Cysteine synthase 3 (cysl-3) in Caenorhabditis elegans

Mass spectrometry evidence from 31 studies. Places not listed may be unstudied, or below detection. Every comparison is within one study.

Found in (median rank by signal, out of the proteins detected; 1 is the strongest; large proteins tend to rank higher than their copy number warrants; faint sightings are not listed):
  young adult: #750 of 4900 (3 studies, 730 to 1400)
  embryo: #480 of 1900 (1 study)
  whole body: #770 of 4700 (9 studies, middle half 630 to 920)
  whole organism: #930 of 4100 (6 studies, 400 to 1800)
  larva: #880 of 3300 (1 study)
  whole animal: #1300 of 4700 (4 studies, 930 to 1900)
  L4 larva: #1200 of 3800 (2 studies, 930 to 1400)
  whole worm: #810 of 1400 (1 study)
  gonad: #1100 of 2500 (1 study)
  intestine: #1200 of 2100 (1 study)
  dauer larva: #1500 of 3100 (1 study)
  adult worm: #1400 of 2100 (1 study)
  gravid adult: #2100 of 3400 (1 study)

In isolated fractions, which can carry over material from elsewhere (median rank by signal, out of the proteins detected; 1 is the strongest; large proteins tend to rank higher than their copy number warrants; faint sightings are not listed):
  whole-animal lysate, soluble fraction: #620 of 4000 (1 study)

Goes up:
  single whole adult Caenorhabditis elegans worms; adult day 5 vs adult day 1: 1.8-fold (n=11)
  whole daf-2(e1370) mutant Caenorhabditis elegans larvae; L3 larvae (exiting dauer) vs dauer larvae: 3.5-fold (n=3)
  insoluble fraction of lysate from non-synchronized hsp-17 deletion Caenorhabditis elegans heated at 37 °C; added Sip1 vs no added chaperone: 2.3-fold (n=4)
  whole adult Caenorhabditis elegans worms fed E. coli HT115; tif-1A RNAi vs control RNAi at adult day 12: 1.5-fold (n=5)
  young adult Caenorhabditis elegans worms; vhl-1(ok161) mutant vs wild type: 2.5-fold (n=3)

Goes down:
  single whole adult Caenorhabditis elegans worms; adult day 10 vs adult day 5: 2.6-fold (n=10)
  insoluble fraction of lysate from non-synchronized hsp-17 deletion Caenorhabditis elegans heated at 37 °C; added Hsp16.2 vs no added chaperone: 4.7-fold (n=4)

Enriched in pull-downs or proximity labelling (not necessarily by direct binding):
  anti-GFP immunoprecipitates from extracts of Caenorhabditis elegans embryos; TEBP-2::GFP IP vs untagged N2 IP: 3.5-fold (n=4, technical repeats)